Title: PHS2 – Alpha-glucan phosphorylase 2, cytosolic, Arabidopsis thaliana

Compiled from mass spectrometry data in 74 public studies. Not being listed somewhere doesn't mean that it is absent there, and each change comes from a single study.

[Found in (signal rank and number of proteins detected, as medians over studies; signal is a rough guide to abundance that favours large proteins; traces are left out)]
- leaf epidermis — no. 120 of 3700 (1 study)
- leaf epidermis (Arabidopsis thaliana with Fusarium graminearum) — no. 120 of 3600 (1 study)
- cell suspension culture — no. 310 of 4800 (1 study)
- leaf — no. 290 of 2100 (17 studies, middle half 180 to 450)
- rosette — no. 330 of 2500 (5 studies, 140 to 670)
- shoot — no. 650 of 4400 (5 studies, 250 to 1200)
- whole plant — no. 670 of 4600 (5 studies, 240 to 1600)
- seedling — no. 720 of 3900 (18 studies, middle half 480 to 850)
- seedling (Arabidopsis thaliana with Actinacidiphila cocklensis) — no. 700 of 2400 (1 study)
- seedling (Arabidopsis thaliana with Actinacidiphila bryophytorum) — no. 780 of 2400 (1 study)
- seed — no. 1600 of 7800 (1 study)
- mature pollen — no. 1300 of 3700 (1 study)
- cultured cells — no. 1600 of 3500 (3 studies, 1200 to 1800)
- dry seed — no. 1500 of 2800 (1 study)
- root — no. 3100 of 5700 (6 studies, 1700 to 4000)

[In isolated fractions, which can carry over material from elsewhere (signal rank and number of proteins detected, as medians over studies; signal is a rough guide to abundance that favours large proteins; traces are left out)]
- leaf, cell wall — no. 19 of 2300 (1 study)
- chloroplasts — no. 100 of 3700 (1 study)
- leaf, ammonium sulfate fraction — no. 67 of 1300 (1 study)
- leaf, apoplastic fluid — no. 160 of 1300 (1 study)
- cell suspension culture, soluble fraction — no. 350 of 6000 (1 study)
- leaf, membranes — no. 290 of 2000 (2 studies, 260 to 330)
- leaf, chloroplasts — no. 240 of 1400 (1 study)
- inflorescence, nuclei-enriched extract — no. 540 of 3200 (1 study)
- leaf nuclei, nuclear extract — no. 400 of 1600 (1 study)
- cotyledon, soluble fraction — no. 460 of 1800 (1 study)
- hypocotyl, cytosol — no. 650 of 2900 (1 study)
- seed, monosomes — no. 1300 of 6300 (1 study)
- seed, polysomes — no. 1500 of 6400 (1 study)

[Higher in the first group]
- 48 h white light vs 0 h (etiolated) — whole seedlings of Arabidopsis thaliana Col-0 grown 3 days in the dark — 1.9x (n=3)
- 72 h white light vs 0 h (etiolated) — whole seedlings of Arabidopsis thaliana Col-0 grown 3 days in the dark — 2.4x (n=3)
- 96 h white light vs 0 h (etiolated) — whole seedlings of Arabidopsis thaliana Col-0 grown 3 days in the dark — 3.1x (n=3)
- snap33-1 mutant vs wild type — 12-day-old Arabidopsis thaliana seedlings — 1.8x (n=3)
- light-grown vs dark-grown — Arabidopsis thaliana cell suspension cultures — 3x (n=4)

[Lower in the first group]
- low light vs medium light growth — chloroplasts isolated from Arabidopsis thaliana Col-0 plants — 4.1x (n=4)
- phosphate vs phosphate-starved — Arabidopsis thaliana suspension cell cultures — 1.7x (n=4)
- amiNAA10 knockdown vs wild type — leaves of Arabidopsis thaliana — 1.7x (n=3)
- lincomycin vs untreated, in Col-0 — 6-day-old Arabidopsis thaliana Col-0 seedlings — 2.9x (n=3)
- var1-1 mutant vs wild type, under cold stress at 12 °C — whole Arabidopsis thaliana plants — 1.6x (n=3)
- 48 h phosphate resupply vs continued phosphate starvation — shoots of Arabidopsis thaliana seedlings — 1.6x (n=4)
- nitrogen starvation vs control with nitrogen, in atg5 knockout — Arabidopsis thaliana plants — 2.8x (n=4)

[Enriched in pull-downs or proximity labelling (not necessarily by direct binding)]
- SWP73A-YFP pull-down vs YFP-only control — anti-GFP pull-downs from three-week-old Arabidopsis thaliana plants — 2.2x (n=6)
- SWP73B-YFP pull-down vs YFP-only control — anti-GFP pull-downs from three-week-old Arabidopsis thaliana plants — 2.1x (n=6)
- AtMC3-GFP pull-down vs wild-type (no GFP) pull-down, both after water withdrawal for 5 days — anti-GFP pull-downs from 3-week-old Arabidopsis thaliana plants — 5.9x (n=4)

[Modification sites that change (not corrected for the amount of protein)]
- K327 ubiquitination (K-ε-GG) (Q9SD76): dexamethasone (10 µM, 6 h, VND7 induction) vs mock, in VND7-VP16-GR line — 10-day-old Arabidopsis thaliana seedlings — quantified only in VND7 mock (n=4)